## INTS11 – Integrator complex subunit 11 in Sus scrofa [A0A287B2D4]

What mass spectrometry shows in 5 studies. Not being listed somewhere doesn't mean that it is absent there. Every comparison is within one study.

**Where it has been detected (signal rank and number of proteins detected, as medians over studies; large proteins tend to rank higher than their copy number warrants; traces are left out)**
  granulosa cells	no. 1500 of 3100 (1 study)
  pancreas	no. 2700 of 6000 (1 study)
  caudate nucleus	no. 2600 of 5100 (1 study)
  lung	no. 3600 of 6100 (1 study)
  pancreatic ductal organoids	no. 4400 of 8300 (1 study)